## Heart lipids in R403Q myosin heavy chain mutant mice versus controls (negative-ion LC-MS)

The R403Q mutation in cardiac myosin heavy chain causes hypertrophic cardiomyopathy in humans, and mice carrying it model the disease. Whole hearts from mutant and control mice were excised 10 minutes after a saline injection and frozen within seconds. Their lipids were measured by LC-MS in negative-ion mode.

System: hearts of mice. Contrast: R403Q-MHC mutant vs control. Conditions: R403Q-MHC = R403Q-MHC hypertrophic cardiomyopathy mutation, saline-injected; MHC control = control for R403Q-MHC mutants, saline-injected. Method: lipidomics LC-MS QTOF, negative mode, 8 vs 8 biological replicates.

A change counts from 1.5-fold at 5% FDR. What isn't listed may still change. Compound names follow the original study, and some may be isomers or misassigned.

Of 283 compounds tested, none was higher and 1 lower in “R403Q-MHC” than in “MHC control”.

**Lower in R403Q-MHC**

| Metabolite | Fold |
| --- | --- |
| PG 34:2 | 1.5× |

PG 34:2, a phosphatidylglycerol, is lower in the mutant hearts, and the change is modest.